**60S ribosomal protein L27 (RPL27), Felis catus [M3WIA8]**

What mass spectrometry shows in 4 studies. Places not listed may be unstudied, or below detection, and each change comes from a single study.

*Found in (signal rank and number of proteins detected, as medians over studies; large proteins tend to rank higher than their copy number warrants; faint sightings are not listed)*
- oocytes: #440 of 3200 (1 study)
- blood serum: #620 of 1600 (1 study)
- renal medulla: #1200 of 2400 (1 study)
- connective tissue: #1200 of 1800 (1 study)
- renal cortex: #1500 of 2600 (1 study)
- skeletal muscle: #1400 of 2100 (1 study)